Gallus gallus LOC107051050 – Uncharacterized protein

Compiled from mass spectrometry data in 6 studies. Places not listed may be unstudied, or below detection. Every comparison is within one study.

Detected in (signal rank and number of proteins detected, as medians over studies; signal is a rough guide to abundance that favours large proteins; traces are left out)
- chondrogenic micromass culture; rank 190 of 5900 (1 study)
- midbrain; rank 350 of 5800 (1 study)
- bursa of Fabricius (Gallus gallus with Reticuloendotheliosis virus); rank 570 of 5600 (1 study)
- breast muscle; rank 590 of 1300 (1 study)

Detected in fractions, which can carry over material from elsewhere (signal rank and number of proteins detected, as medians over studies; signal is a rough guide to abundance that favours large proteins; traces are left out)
- pectoralis major muscle, sarcoplasmic reticulum; rank 470 of 1700 (1 study)

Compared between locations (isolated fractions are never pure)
- Gallus gallus embryo cells | migrasomes (trypsin) vs cell body | 1.4× lower (n=2)